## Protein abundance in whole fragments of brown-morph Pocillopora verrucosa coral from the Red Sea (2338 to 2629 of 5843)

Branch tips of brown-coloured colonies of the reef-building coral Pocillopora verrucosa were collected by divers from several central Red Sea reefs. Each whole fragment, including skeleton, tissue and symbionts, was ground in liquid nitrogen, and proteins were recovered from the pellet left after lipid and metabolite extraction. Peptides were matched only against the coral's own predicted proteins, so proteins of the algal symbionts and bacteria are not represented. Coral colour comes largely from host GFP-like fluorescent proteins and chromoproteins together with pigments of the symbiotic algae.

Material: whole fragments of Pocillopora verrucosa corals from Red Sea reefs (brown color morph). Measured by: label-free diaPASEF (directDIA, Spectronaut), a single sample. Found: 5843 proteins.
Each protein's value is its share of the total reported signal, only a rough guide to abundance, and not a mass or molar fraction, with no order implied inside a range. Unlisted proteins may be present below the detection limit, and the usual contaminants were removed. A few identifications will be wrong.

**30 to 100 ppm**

| gene or accession | protein |
| --- | --- |
| Pver_g10001.t1 | Centromere protein T (CENP-T) |
| Pver_g10058.t1 | Uncharacterized protein |
| Pver_g1019.t1 | Mitochondrial carnitine/acylcarnitine carrier protein (Carnitine/acylcarnitine translocase) (CAC) (mCAC) (Solute carrier family 25 member 20) |
| Pver_g10240.t1 | paramyosin isoform X3 |
| Pver_g10258.t1 | Dehydrogenase/reductase SDR family member 7 (EC 1.1.-.-) (Retinal short-chain dehydrogenase/reductase 4) (retSDR4) |
| Pver_g1038.t1 | Trafficking protein particle complex subunit 5 |
| Pver_g10489.t1 | Myeloid leukemia factor 2 (Myelodysplasia-myeloid leukemia factor 2) |
| Pver_g10673.t1 | Heparan sulfate 2-O-sulfotransferase 1 (2-O-sulfotransferase) (2-OST) (2OST) (EC 2.8.2.-) |
| Pver_g10710.t1 | Probable 60S ribosomal protein L37-A |
| Pver_g1077.t1 | Metalloproteinase inhibitor 3 (Tissue inhibitor of metalloproteinases 3) (TIMP-3) |
| Pver_g10792.t1 | 26S proteasome non-ATPase regulatory subunit 8 (26S proteasome regulatory subunit RPN12) (26S proteasome regulatory subunit S14) (p31) |
| Pver_g10793.t1 | uncharacterized protein LOC106160753 isoform X1 |
| Pver_g10829.t1 | Inosine-5'-monophosphate dehydrogenase 2 (IMP dehydrogenase 2) (IMPD 2) (IMPDH 2) (EC 1.1.1.205) |
| Pver_g10854.t1 | Beta-galactosidase (EC 3.2.1.23) (Acid beta-galactosidase) (Lactase) |
| Pver_g10928.t1 | Isocitrate dehydrogenase |
| Pver_g1098.t1 | Heat shock 70 kDa protein 12A |
| Pver_g11133.t1 | AbfB domain-containing protein |
| Pver_g11392.t1 | Uncharacterized protein |
| Pver_g11393.t1 | L-fucose kinase (Fucokinase) (EC 2.7.1.52) |
| Pver_g11441.t1 | Aspartyl aminopeptidase (EC 3.4.11.21) |
| Pver_g11468.t1 |  |
| Pver_g11520.t1 |  |
| Pver_g11548.t1 | Uncharacterized skeletal organic matrix protein 7 (Uncharacterized SOMP-7) |
| Pver_g11562.t1 |  |
| Pver_g11630.t1 | Aryl hydrocarbon receptor nuclear translocator homolog (dARNT) (Hypoxia-inducible factor 1-beta) (Protein tango) |
| Pver_g11635.t1 | Alpha-N-acetylgalactosaminidase (EC 3.2.1.49) (Alpha-galactosidase B) |
| Pver_g11636.t1 |  |
| Pver_g11769.t1 | N-acetylgalactosamine kinase (EC 2.7.1.157) (GalNAc kinase) (Galactokinase 2) |
| Pver_g11896.t1 | Neuronal acetylcholine receptor subunit alpha-7 |
| Pver_g11901.t1 | Puromycin-sensitive aminopeptidase (PSA) (EC 3.4.11.14) (Cytosol alanyl aminopeptidase) (AAP-S) |
| Pver_g11967.t1 | Fibroblast growth factor receptor 2 |
| Pver_g11985.t1 | Deleted in malignant brain tumors 1 protein (Ebnerin) (Hensin) (Pancrin) |
| Pver_g12014.t1 | Protein FAM49B |
| Pver_g12132.t1 | Tuftelin-interacting protein 11 (Septin and tuftelin-interacting protein 1) (STIP-1) |
| Pver_g12144.t1 | GDP-fucose protein O-fucosyltransferase 2 (EC 2.4.1.221) (Peptide-O-fucosyltransferase 2) (O-FucT-2) |
| Pver_g12164.t1 | Tropomyosin beta chain (Beta-tropomyosin) (Tropomyosin-2) |
| Pver_g12220.t1 | Organellar oligopeptidase A, chloroplastic/mitochondrial (EC 3.4.24.70) (Thimet metalloendopeptidase 1) (Zincin-like metalloproteases family protein 1) |
| Pver_g12284.t1 | Protein transport protein Sec61 subunit alpha isoform 2 (Sec61 alpha-2) |
| Pver_g12423.t1 |  |
| Pver_g12427.t1 | Chromatin complexes subunit BAP18 (BPTF-associated protein of 18 kDa) |
| Pver_g12443.t1 | DELTA-alicitoxin-Pse2a (DELTA-ALTX-Pse2a) (Toxin PsTX-60A) (PTX60A) |
| Pver_g12460.t1 | Disheveled-associated activator of morphogenesis 2 |
| Pver_g1247.t1 | Laminin-like protein epi-1 |
| Pver_g12529.t1 | Collagen alpha-6(VI) chain |
| Pver_g12568.t2 |  |
| Pver_g12642.t2 | Splicing factor 3B subunit 1 (Pre-mRNA-splicing factor SF3b 155 kDa subunit) (SF3b155) (Spliceosome-associated protein 155) (SAP 155) |
| Pver_g1268.t1 | Iron-sulfur cluster assembly protein 1 (AtISU1) (AtIscU1) (Protein ISCU-LIKE 1) (NifU-like N-terminal domain-containing protein ISU1) (NifU-like protein ISU1) |
| Pver_g12703.t2 | Tomoregulin-1 (TR-1) (Transmembrane protein with EGF-like and one follistatin-like domain) (X7365) |
| Pver_g12768.t1 | Betaine--homocysteine S-methyltransferase 1 (EC 2.1.1.5) |
| Pver_g1289.t1 | 4-coumarate--CoA ligase 3 (4CL 3) (EC 6.2.1.12) (4-coumarate--CoA ligase isoform 3) (At4CL3) (4-coumaroyl-CoA synthase 3) |
| Pver_g12945.t2 | Uncharacterized protein |
| Pver_g1306.t1 | Protein CEBPZOS (CEBPZ antisense RNA 1) (CEBPZ opposite strand) |
| Pver_g13120.t1 | Hydrocephalus-inducing protein homolog |
| Pver_g1339.t1 |  |
| Pver_g1346.t2 | Fumarate hydratase, mitochondrial (Fumarase) (HsFH) (EC 4.2.1.2) |
| Pver_g13684.t1 | Uncharacterized protein YxaL |
| Pver_g13705.t1 | Hemicentin-2 |
| Pver_g13736.t1 |  |
| Pver_g13742.t2 | Ras GTPase-activating-like protein IQGAP1 |
| Pver_g13754.t2 | RING-type E3 ubiquitin-protein ligase PPIL2 (EC 2.3.2.27) (CYC4) (Probable inactive peptidyl-prolyl cis-trans isomerase-like 2) (PPIase) |
| Pver_g13823.t1 | Ubiquitin-conjugating enzyme E2 variant 3 (UEV-3) (EV and lactate/malate dehydrogenase domain-containing protein) |
| Pver_g13881.t1 | Nucleosome-remodeling factor subunit BPTF (Bromodomain and PHD finger-containing transcription factor) (Fetal Alz-50 clone 1 protein) (Fetal Alzheimer antigen) |
| Pver_g14086.t1 | Tachylectin-2 (Lectin L10c) |
| Pver_g1418.t1 | Pancreatic lipase-related protein 2 (PL-RP2) (EC 3.1.1.26) (EC 3.1.1.3) (GPL) (Galactolipase) |
| Pver_g14228.t1 | Secretory carrier-associated membrane protein 2 (Secretory carrier membrane protein 2) |
| Pver_g14230.t1 | Tubulin-specific chaperone A (TCP1-chaperonin cofactor A) (Tubulin-folding cofactor A) (CFA) |
| Pver_g14371.t1 | Glutaredoxin-like protein C5orf63 homolog |
| Pver_g14403.t1 | Hemicentin-1 (Fibulin-6) (FIBL-6) |
| Pver_g14454.t2 | Venom prothrombin activator oscutarin-C non-catalytic subunit (vPA) (Venom coagulation factor Va-like protein) |
| Pver_g14652.t1 | Uncharacterized protein |
| Pver_g14656.t1 | Mucin-like protein |
| Pver_g14723.t2 | Charged multivesicular body protein 2a (Chromatin-modifying protein 2a) (CHMP2a) |
| Pver_g14837.t2 |  |
| Pver_g14874.t1 | T-complex protein 1 subunit alpha (TCP-1-alpha) (CCT-alpha) |
| Pver_g14982.t1 | Glutamate dehydrogenase 2, mitochondrial (GDH 2) (EC 1.4.1.3) |
| Pver_g14988.t2 | ATP-dependent RNA helicase DHX8 (EC 3.6.4.13) (DEAH box protein 8) |
| Pver_g15065.t1 |  |
| Pver_g15067.t1 | Protein FAM210B, mitochondrial |
| Pver_g15097.t2 | Ribosomal protein rpl-36.A (60S ribosomal protein L44) (L41) |
| Pver_g15143.t2 | Tyrosine-protein phosphatase Lar (EC 3.1.3.48) (Protein-tyrosine-phosphate phosphohydrolase) (dLAR) |
| Pver_g15181.t1 |  |
| Pver_g15239.t1 | N-sulphoglucosamine sulphohydrolase (EC 3.10.1.1) (Sulfoglucosamine sulfamidase) (Sulphamidase) |
| Pver_g15263.t1 | Uncharacterized protein |
| Pver_g15283.t1 | Eukaryotic translation initiation factor 3 subunit A (eIF3a) (Eukaryotic translation initiation factor 3 subunit 10) (eIF-3-theta) |
| Pver_g15304.t1 | BRICHOS domain-containing protein |
| Pver_g15380.t1 |  |
| Pver_g15498.t2 |  |
| Pver_g15597.t1 | Calmodulin-like protein 11 |
| Pver_g1568.t1 | Uncharacterized protein |
| Pver_g1574.t1 |  |
| Pver_g15782.t1 | Copine-3 (Copine III) |
| Pver_g1583.t1 |  |
| Pver_g15854.t2 |  |
| Pver_g15890.t1 | Uncharacterized protein |
| Pver_g15904.t1 | Homeobox protein XENK-2 |
| Pver_g15987.t1 | Lupus La protein homolog (La autoantigen homolog) (La ribonucleoprotein) |
| Pver_g16046.t1 | Angiotensin-converting enzyme (ACE) (EC 3.2.1.-) (EC 3.4.15.1) (Dipeptidyl carboxypeptidase I) (Kininase II) |
| Pver_g16101.t2 | Coadhesin |
| Pver_g16269.t1 |  |
| Pver_g16271.t2 | Terminal uridylyltransferase 7 (TUTase 7) (EC 2.7.7.52) (Zinc finger CCHC domain-containing protein 6) |
| Pver_g16288.t1 | Stonustoxin subunit alpha (SNTX subunit alpha) (DELTA-synanceitoxin-Sh1a) (DELTA-SYTX-Sh1a) (Trachynilysin subunit alpha) (TLY subunit alpha) |
| Pver_g16405.t2 | Fibroblast growth factor receptor 2 (FGFR-2) (EC 2.7.10.1) |
| Pver_g16406.t1 | Zinc metalloproteinase nas-13 (EC 3.4.24.-) (Nematode astacin 13) |
| Pver_g16463.t2 |  |
| Pver_g16711.t1 | Low-density lipoprotein receptor-related protein 11 (LRP-11) |
| Pver_g16838.t1 | Glutamine amidotransferase-like class 1 domain-containing protein 1 (Parkinson disease 7 domain-containing protein 1) |
| Pver_g16943.t1 |  |
| Pver_g1705.t2 | 39S ribosomal protein L30, mitochondrial (L30mt) (MRP-L30) |
| Pver_g17096.t1 | Uncharacterized protein |
| Pver_g17139.t2 | DnaJ homolog subfamily C member 5 (Cysteine string protein) (CSP) (Xcsp) |
| Pver_g17291.t1 |  |
| Pver_g1731.t1 | Glutaredoxin |
| Pver_g17310.t1 | E3 ubiquitin-protein ligase TRIM71 (EC 2.3.2.27) (Protein lin-41 homolog) (RING-type E3 ubiquitin transferase TRIM71) (Tripartite motif-containing protein 71) |
| Pver_g17328.t1 | Ataxin-2-like protein (Ataxin-2 domain protein) (Ataxin-2-related protein) |
| Pver_g17340.t2 | Deleted in malignant brain tumors 1 protein (Apactin) (CRP-ductin) (Glycoprotein 300) (gp300) (Hensin) (Mucin-like glycoprotein) (Muclin) (Vomeroglandin) (p80) |
| Pver_g17547.t1 | Negative elongation factor E (NELF-E) (RNA-binding protein RD) |
| Pver_g17571.t2 | Acidic mammalian chitinase (AMCase) (EC 3.2.1.14) (Chitin-binding protein b04) (CBPb04) |
| Pver_g17600.t1 | Histamine N-methyltransferase A (HMT A) (EC 2.1.1.8) |
| Pver_g17650.t1 | Putative RNA-directed DNA polymerase from transposon BS |
| Pver_g17675.t1 | Elongin-B (EloB) (Elongin 18 kDa subunit) (RNA polymerase II transcription factor SIII subunit B) (SIII p18) (Transcription elongation factor B polypeptide 2) |
| Pver_g17853.t1 | ThiF domain-containing protein |
| Pver_g17892.t1 | CAP-Gly domain-containing protein |
| Pver_g18102.t1.1.5de5cb1f | Polymerase delta-interacting protein 3 (46 kDa DNA polymerase delta interaction protein) (p46) (S6K1 Aly/REF-like target) (SKAR) |
| Pver_g18162.t2 | Glutamine--tRNA ligase (EC 6.1.1.18) (Glutaminyl-tRNA synthetase) (GlnRS) |
| Pver_g18231.t1 | Complement C3 |
| Pver_g18302.t1 | Receptor-type tyrosine-protein phosphatase F (EC 3.1.3.48) (Leukocyte common antigen related) (LAR) |
| Pver_g18786.t1 | Uncharacterized protein |
| Pver_g18802.t1 | ADAM 17-like protease (EC 3.4.24.-) |
| Pver_g1925.t1 | Phospholipid scramblase 1 (PL scramblase 1) (Ca(2+)-dependent phospholipid scramblase 1) (Erythrocyte phospholipid scramblase) (MmTRA1b) |
| Pver_g19293.t1 | Uncharacterized skeletal organic matrix protein 5 (Uncharacterized SOMP-5) |
| Pver_g1930.t1 | Calcium-binding protein 39 (MO25alpha) (Protein Mo25) |
| Pver_g1937.t1 |  |
| Pver_g19401.t2 | Uncharacterized protein |
| Pver_g19449.t1 | Uncharacterized protein |
| Pver_g1968.t1 | Spliceosome-associated protein CWC15 homolog |
| Pver_g20020.t2 | ATP-dependent RNA helicase DDX24 (EC 3.6.4.13) (DEAD box protein 24) |
| Pver_g2047.t1 | Arf-GAP with coiled-coil, ANK repeat and PH domain-containing protein 3 (Centaurin-beta-5) (Cnt-b5) |
| Pver_g2105.t1 | General transcription and DNA repair factor IIH helicase subunit XPB (TFIIH subunit XPB) (EC 3.6.4.12) (DNA excision repair protein ERCC-3) |
| Pver_g212.t1 | Protein unc-119 homolog A (Retinal protein 4) (hRG4) |
| Pver_g21915.t1 |  |
| Pver_g2259.t1 | Katanin p60 ATPase-containing subunit A-like 1 (Katanin p60 subunit A-like 1) (EC 5.6.1.1) (p60 katanin-like 1) |
| Pver_g22737.t1 | Pleckstrin homology domain-containing family A member 1 (PH domain-containing family A member 1) (Tandem PH domain-containing protein 1) (TAPP-1) |
| Pver_g22808.t1 | ZP domain-containing protein |
| Pver_g22864.t1 | Torsin-1A-interacting protein 2 |
| Pver_g23006.t1 | Pantetheinase (EC 3.5.1.92) (Pantetheine hydrolase) (Vascular non-inflammatory molecule 1) (Vanin-1) |
| Pver_g23260.t1 | Sterile alpha motif domain-containing protein 9-like (SAM domain-containing protein 9-like) |
| Pver_g23286.t1 |  |
| Pver_g23352.t1 | Fibrinogen C domain-containing protein 1 |
| Pver_g23363.t2 | Growth arrest-specific protein 6 (GAS-6) (AXL receptor tyrosine kinase ligand) |
| Pver_g2342.t1 | Serine/arginine-rich splicing factor 4 (Splicing factor, arginine/serine-rich 4) |
| Pver_g23679.t1 | CUB and sushi domain-containing protein 1 (CUB and sushi multiple domains protein 1) |
| Pver_g23728.t2 | Chemotaxis protein LafT |
| Pver_g2494.t1 | Mortality factor 4-like protein 2 |
| Pver_g25629.t1 | 28 kDa heat- and acid-stable phosphoprotein (PDGF-associated protein) (PAP) (PDGFA-associated protein 1) (PAP1) |
| Pver_g25631.t1 | Galactokinase (EC 2.7.1.6) (Galactose kinase) |
| Pver_g25666.t1 | Protein mago nashi homolog (Mago-nashi-like proliferation-associated protein) |
| Pver_g25823.t1 | Fibronectin type III domain-containing protein (Neuroglian-like protein) |
| Pver_g25839.t1 | von Willebrand factor (vWF) |
| Pver_g25892.t1 | Synaptobrevin homolog YKT6 (EC 2.3.1.-) |
| Pver_g25919.t2 | Sushi, nidogen and EGF-like domain-containing protein 1 (Secreted protein SST-3) (Stromal nidogen extracellular matrix protein) |
| Pver_g25935.t1 | cAMP-responsive element modulator |
| Pver_g26018.t1 | Engulfment and cell motility protein 1 (Protein ced-12 homolog) |
| Pver_g2604.t1 | Small VCP/p97-interacting protein |
| Pver_g26046.t1 | Uncharacterized protein C1orf198 homolog |
| Pver_g26097.t1 | La-related protein 1 (dLarp) |
| Pver_g26149.t2 | Delta-1-pyrroline-5-carboxylate synthase (P5CS) (Aldehyde dehydrogenase family 18 member A1) |
| Pver_g2616.t1 | Single-stranded DNA-binding protein, mitochondrial (Mt-SSB) (MtSSB) |
| Pver_g26330.t1 | Mucosa-associated lymphoid tissue lymphoma translocation protein 1 (EC 3.4.22.-) (MALT lymphoma-associated translocation) (Paracaspase) |
| Pver_g26474.t1 | Bifunctional protein GlmU |
| Pver_g2653.t1 | Protocadherin Fat 4 (hFat4) (Cadherin family member 14) (FAT tumor suppressor homolog 4) (Fat-like cadherin protein FAT-J) |
| Pver_g2673.t1 | Endoglucanase E-4 (EC 3.2.1.4) (Cellulase E-4) (Cellulase E4) (Endo-1,4-beta-glucanase E-4) |
| Pver_g2766.t2 | Myotubularin-related protein 5 (Inactive phosphatidylinositol 3-phosphatase 5) (SET-binding factor 1) (Sbf1) |
| Pver_g2870.t1 | Cytosolic 10-formyltetrahydrofolate dehydrogenase (10-FTHFDH) (FDH) (EC 1.5.1.6) (Aldehyde dehydrogenase family 1 member L1) |
| Pver_g2935.t1 | Fibroblast growth factor 13 (FGF-13) |
| Pver_g2966.t1 | Symplekin |
| Pver_g3009.t1 | Myeloid differentiation primary response protein MyD88 |
| Pver_g3040.t1 | Protein Wnt-8a |
| Pver_g3051.t1 | B9 domain-containing protein 1 |
| Pver_g3105.t1 | Protein virilizer homolog |
| Pver_g3187.t1 | Monocarboxylate transporter 12-B (MCT 12-B) (Solute carrier family 16 member 12-B) |
| Pver_g3283.t1 | Uncharacterized protein |
| Pver_g3300.t1 | Uncharacterized protein |
| Pver_g3330.t1 | Maestro heat-like repeat-containing protein family member 2A (HEAT repeat-containing protein 7B1) |
| Pver_g3335.t1 | Enoyl-[acyl-carrier-protein] reductase |
| Pver_g3353.t1 |  |
| Pver_g3433.t1 |  |
| Pver_g3473.t1 | Protein FAM76A |
| Pver_g350.t1 | Protein PRY1 (Pathogenesis-related protein 1) |
| Pver_g3548.t1 | Cubilin (460 kDa receptor) (Glycoprotein 280) (gp280) (Intrinsic factor-cobalamin receptor) (Intrinsic factor-vitamin B12 receptor) |
| Pver_g3572.t2 |  |
| Pver_g3642.t1 | Catalase (EC 1.11.1.6) |
| Pver_g3654.t1 | Dickkopf-related protein 3 (Dickkopf-3) (Dkk-3) (mDkk-3) |
| Pver_g3694.t1 | Guanylate kinase (EC 2.7.4.8) (GMP kinase) (Guanylate kinase 1) |
| Pver_g376.t1 | Golgi reassembly-stacking protein 1 (Golgi peripheral membrane protein p65) (Golgi reassembly-stacking protein of 65 kDa) (GRASP65) |
| Pver_g390.t1 | Carbamoyl-phosphate synthase [ammonia], mitochondrial (EC 6.3.4.16) (Carbamoyl-phosphate synthetase I) (CPSase I) |
| Pver_g3902.t1 | Cubilin (Intrinsic factor-cobalamin receptor) |
| Pver_g3987.t1 | RNA-binding protein Musashi homolog 2 (Musashi-2) |
| Pver_g4012.t1 | Adhesion G protein-coupled receptor B3 (Brain-specific angiogenesis inhibitor 3) |
| Pver_g4091.t1 | Protein mono-ADP-ribosyltransferase PARP15 (EC 2.4.2.-) (ADP-ribosyltransferase diphtheria toxin-like 7) (ARTD7) (B-aggressive lymphoma protein 3) (Poly |
| Pver_g4163.t1 | Prolyl 3-hydroxylase 1 (EC 1.14.11.7) (Growth suppressor 1) (Leucine- and proline-enriched proteoglycan 1) (Leprecan-1) |
| Pver_g4178.t1 | Xylosyltransferase oxt (EC 2.4.2.26) (Imaginal disk type I) (Peptide O-xylosyltransferase) |
| Pver_g4191.t1 | Glutamyl aminopeptidase (EAP) (EC 3.4.11.7) (Aminopeptidase A) (AP-A) (CD antigen CD249) |
| Pver_g4192.t1 | Glutamyl aminopeptidase (EAP) (EC 3.4.11.7) (Aminopeptidase A) (AP-A) (CD antigen CD249) |
| Pver_g4198.t1 | Protein ERGIC-53 (ER-Golgi intermediate compartment 53 kDa protein) (Lectin mannose-binding 1) (p58) |
| Pver_g424.t1 | Putative peptidyl-tRNA hydrolase PTRHD1 (EC 3.1.1.29) (Peptidyl-tRNA hydrolase domain-containing protein 1) |
| Pver_g4350.t2 | Developmentally-regulated GTP-binding protein 2 (DRG-2) (Translation factor GTPase DRG2) (TRAFAC GTPase DRG2) (EC 3.6.5.-) |
| Pver_g4397.t1 | Eukaryotic translation initiation factor 3 subunit D (eIF3d) (Eukaryotic translation initiation factor 3 subunit 7) |
| Pver_g4432.t1 | NPC intracellular cholesterol transporter 1 (Niemann-Pick C1 protein) |
| Pver_g4490.t1 | Neutrophil collagenase (EC 3.4.24.34) (Matrix metalloproteinase-8) (MMP-8) (PMNL collagenase) (PMNL-CL) |
| Pver_g4506.t1 |  |
| Pver_g4587.t1 | DnaJ homolog subfamily A member 1 (DnaJ protein homolog 2) (DJ-2) (Mydj2) |
| Pver_g4609.t1 | Guanine nucleotide-binding protein subunit alpha-12 (G alpha-12) (G-protein subunit alpha-12) |
| Pver_g4692.t1 | Trafficking protein particle complex subunit 4 (Synbindin) |
| Pver_g4810.t1 | Neuronal pentraxin-2 (NP2) (Neuronal pentraxin II) (NP-II) |
| Pver_g4840.t1 |  |
| Pver_g4853.t1 | Bone morphogenetic protein 1 (BMP-1) (EC 3.4.24.19) (Mammalian tolloid protein) (mTld) (Procollagen C-proteinase) (PCP) |
| Pver_g4865.t1 |  |
| Pver_g4978.t1 | COMM domain-containing protein 5 (Hypertension-related calcium-regulated gene protein) (HCaRG) |
| Pver_g5006.t1 | Ribosome maturation protein SBDS (Shwachman-Bodian-Diamond syndrome protein homolog) |
| Pver_g5119.t1 |  |
| Pver_g5169.t1 | Ficolin-1 (Ficolin-A) (Ficolin-alpha) |
| Pver_g5226.t1 | Unconventional myosin-Ie (Myosin-Ic) (Unconventional myosin 1E) |
| Pver_g5234.t1 | Pre-B-cell leukemia transcription factor 1 (Homeobox protein pbx1) |
| Pver_g5461.t1 | Inactive carboxypeptidase-like protein X2 |
| Pver_g5474.t1_g5476.t1 | Receptor-interacting serine/threonine-protein kinase 1 |
| Pver_g5502.t1 | Procollagen-lysine,2-oxoglutarate 5-dioxygenase 2 (EC 1.14.11.4) (Lysyl hydroxylase 2) (LH2) |
| Pver_g5544.t1 | AN1-type zinc finger protein 6 (Zinc finger A20 domain-containing protein 3) |
| Pver_g5550.t1 | Aspartyl/asparaginyl beta-hydroxylase (EC 1.14.11.16) (Aspartate beta-hydroxylase) (ASP beta-hydroxylase) (Peptide-aspartate beta-dioxygenase) |
| Pver_g5596.t1 | Serine/threonine-protein phosphatase CPPED1 (EC 3.1.3.16) (Calcineurin-like phosphoesterase domain-containing protein 1) |
| Pver_g5662.t1 | Endoribonuclease LACTB2 (Beta-lactamase-like protein 2) (EC 3.1.27.-) |
| Pver_g5668.t1 | GTP-binding protein A |
| Pver_g5753.t1 | Uncharacterized protein |
| Pver_g5849.t2 | Protein PRY1 (Pathogenesis-related protein 1) |
| Pver_g5874.t1 | Syntaxin-12 |
| Pver_g5882.t1 | Coiled-coil domain-containing protein 25 |
| Pver_g6000.t1 | Uncharacterized protein |
| Pver_g6040.t1 | Laminin-like protein epi-1 |
| Pver_g6076.t1 | RNA polymerase II subunit A C-terminal domain phosphatase SSU72 (CTD phosphatase SSU72) (EC 3.1.3.16) |
| Pver_g6183.t1 | Ras-related protein Rab-30 |
| Pver_g6209.t1 | PRKR-interacting protein 1 homolog |
| Pver_g6325.t1 | Choline-phosphate cytidylyltransferase B (EC 2.7.7.15) (CCT-beta) (CTP:phosphocholine cytidylyltransferase B) (CCT B) (CT B) (Phosphorylcholine transferase B) |
| Pver_g6447.t2 | F-box/LRR-repeat protein fbxl-1 (F-box and leucine-rich repeat protein 1) |
| Pver_g6452.t1 | Dynamin-A |
| Pver_g6518.t1 | Tubby protein homolog |
| Pver_g6530.t1 | Acidic phospholipase A2 DE-II (svPLA2) (EC 3.1.1.4) (Phosphatidylcholine 2-acylhydrolase) |
| Pver_g6658.t1 | 2-hydroxyacyl-CoA lyase 1 (EC 4.1.-.-) (2-hydroxyphytanoyl-CoA lyase) (2-HPCL) (Phytanoyl-CoA 2-hydroxylase 2) |
| Pver_g6753.t1 | Dihydrolipoyl dehydrogenase, mitochondrial (EC 1.8.1.4) (Dihydrolipoamide dehydrogenase) |
| Pver_g6960.t1 | Synaptojanin-1 (EC 3.1.3.36) (Synaptic inositol 1,4,5-trisphosphate 5-phosphatase 1) |
| Pver_g7024.t1 | Importin subunit alpha-7 (Importin alpha-S2) (Karyopherin subunit alpha-6) |
| Pver_g7164.t1 | Sperm flagellar protein 2 (Protein KPL2) |
| Pver_g7254.t2 | GATOR complex protein WDR59 (WD repeat-containing protein 59) |
| Pver_g7283.t1 | Transcription factor E3 (Class E basic helix-loop-helix protein 33) (bHLHe33) |
| Pver_g7387.t2 |  |
| Pver_g7491.t1 | Eukaryotic translation initiation factor 2 subunit 1 (Eukaryotic translation initiation factor 2 subunit alpha) (eIF-2-alpha) (eIF-2A) (eIF-2alpha) |
| Pver_g7522.t2 | Protein-glutamine gamma-glutamyltransferase K (EC 2.3.2.13) (Epidermal TGase) (Transglutaminase K) (TG(K)) (TGK) (TGase K) (Transglutaminase-1) (TGase-1) |
| Pver_g7606.t1 | Glyoxylate reductase/hydroxypyruvate reductase (EC 1.1.1.79) (EC 1.1.1.81) |
| Pver_g7648.t1 | Nuclear pore complex protein Nup93 (93 kDa nucleoporin) (Nucleoporin Nup93) |
| Pver_g7673.t1 | Protein kinase C alpha type (PKC-A) (PKC-alpha) (EC 2.7.11.13) |
| Pver_g7719.t1 | Collagen alpha-1(XXVII) chain B |
| Pver_g774.t1 | Protein adenylyltransferase SelO-1, mitochondrial (EC 2.7.7.-) (EC 2.7.7.n1) (Selenoprotein O) (SelO) |
| Pver_g7745.t1 | Spliceosome RNA helicase Ddx39b (EC 3.6.4.13) (56 kDa U2AF65-associated protein) (ATP-dependent RNA helicase p47) (DEAD box protein Uap56) |
| Pver_g7761.t1 | Coiled-coil domain-containing protein 13 |
| Pver_g7887.t1 | HIG1 domain family member 1A, mitochondrial (Hypoxia-inducible gene 1 protein) |
| Pver_g7908.t1 | Allene oxide synthase-lipoxygenase protein |
| Pver_g791.t1 | Histone deacetylase 1 (HD1) (EC 3.5.1.98) |
| Pver_g7962.t1 | CUE domain-containing protein 1 |
| Pver_g8119.t2 | Protein sidekick-2 |
| Pver_g8157.t1 | Cilia- and flagella-associated protein 45 (Coiled-coil domain-containing protein 19) (Nasopharyngeal epithelium-specific protein 1) |
| Pver_g8238.t1 | Proto-oncogene vav |
| Pver_g825.t1 | DNA-binding protein RFX2 (Regulatory factor X 2) |
| Pver_g8384.t1 | Ubiquitin-fold modifier-conjugating enzyme 1 (Ufm1-conjugating enzyme 1) |
| Pver_g8563.t2 | General vesicular transport factor p115 (Protein USO1 homolog) (Transcytosis-associated protein) (TAP) (Vesicle-docking protein) |
| Pver_g8571.t1 | Ubiquitin |
| Pver_g8606.t1 | Hemicentin-1 (Fibulin-6) (FIBL-6) |
| Pver_g8627.t1 | SCO-spondin |
| Pver_g8720.t1 | Coadhesin |
| Pver_g8732.t1 | Supervillin (Archvillin) (p205/p250) |
| Pver_g8771.t1 | Bone morphogenetic protein 7 (BMP-7) (Osteogenic protein 1) (OP-1) (Eptotermin alfa) |
| Pver_g9069.t1 | Hydroxymethylglutaryl-CoA lyase, mitochondrial (HL) (HMG-CoA lyase) (EC 4.1.3.4) (3-hydroxy-3-methylglutarate-CoA lyase) |
| Pver_g9087.t1 | Succinate dehydrogenase [ubiquinone] flavoprotein subunit, mitochondrial (EC 1.3.5.1) (Flavoprotein subunit of complex II) (Fp) |
| Pver_g9120.t1 | Carnitine O-palmitoyltransferase 2, mitochondrial (EC 2.3.1.21) (Carnitine palmitoyltransferase II) (CPT II) |
| Pver_g9187.t1 | Uncharacterized protein |
| Pver_g9219.t1 |  |
| Pver_g9351.t1 |  |
| Pver_g9441.t1 | Chymotrypsin-C (EC 3.4.21.2) (bPTLP) |
| Pver_g9478.t2 | UDP-glucose 6-dehydrogenase (UDP-Glc dehydrogenase) (UDP-GlcDH) (UDPGDH) (EC 1.1.1.22) |
| Pver_g975.t1.1.5de5c963 | Plasma membrane calcium-transporting ATPase 4 (PMCA4) (EC 7.2.2.10) (Plasma membrane calcium ATPase isoform 4) (Plasma membrane calcium pump isoform 4) |
| Pver_g9766.t1 | EGF-like repeat and discoidin I-like domain-containing protein 3 (Developmentally-regulated endothelial cell locus 1 protein) (Integrin-binding protein DEL1) |
| Pver_g9770.t1 |  |
| Pver_g9800.t1 | Lamin-L(I) |
| Pver_novel_model_538_5de57afd | Uncharacterized protein |
| Pver_split_gene_g2106-g2106.t1-m89 | 5'-AMP-activated protein kinase subunit gamma-1 (AMPK gamma1) (AMPK subunit gamma-1) (AMPKg) |